Title: Alpha-1,4 glucan phosphorylase (pygl), Xenopus tropicalis [A0A6I8T1Z9]

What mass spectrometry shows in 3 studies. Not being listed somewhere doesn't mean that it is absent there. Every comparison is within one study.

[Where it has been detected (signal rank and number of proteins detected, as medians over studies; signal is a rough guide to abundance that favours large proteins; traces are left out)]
• embryo | rank 15 of 1900 (1 study)
• toe tip | rank 230 of 2300 (1 study)
• back skin | rank 230 of 2100 (1 study)
• toe tip with claw | rank 300 of 2100 (1 study)

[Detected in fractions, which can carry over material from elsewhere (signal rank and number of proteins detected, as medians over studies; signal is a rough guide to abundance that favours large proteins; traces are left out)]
• skin, stratum corneum | rank 140 of 1200 (1 study)